rpoA – DNA-directed RNA polymerase subunit alpha in Bacteroides thetaiotaomicron

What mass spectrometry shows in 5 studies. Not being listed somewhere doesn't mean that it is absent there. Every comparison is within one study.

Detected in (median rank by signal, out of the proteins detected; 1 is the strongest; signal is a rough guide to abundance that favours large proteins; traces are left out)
- cultured cells: #180 of 1900 (4 studies, 130 to 220)
- cultured cells (Bacteroides thetaiotaomicron with Agathobacter rectalis): #210 of 2000 (1 study)

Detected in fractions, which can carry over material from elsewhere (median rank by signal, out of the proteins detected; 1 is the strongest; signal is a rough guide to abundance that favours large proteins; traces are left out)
- cultured cells, membranes: #290 of 3200 (1 study)